== Zfp84 (Zinc finger protein 84) in Mus musculus [Q9D654] ==

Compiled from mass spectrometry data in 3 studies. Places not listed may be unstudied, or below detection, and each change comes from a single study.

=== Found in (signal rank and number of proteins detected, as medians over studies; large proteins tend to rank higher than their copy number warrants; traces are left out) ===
blood progenitor cells	rank 5400 of 8300 (1 study)

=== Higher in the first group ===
HCC recurrence vs no recurrence, in distant normal liver tissue of mice with hepatocellular carcinoma: 1.5-fold (n=7)

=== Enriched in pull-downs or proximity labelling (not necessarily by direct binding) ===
HA-IKZF1 wild-type pull-down vs control cells pull-down, in anti-HA pull-downs from mouse B3 pre-B cells: quantified only in IKZF1 wild type (n=3)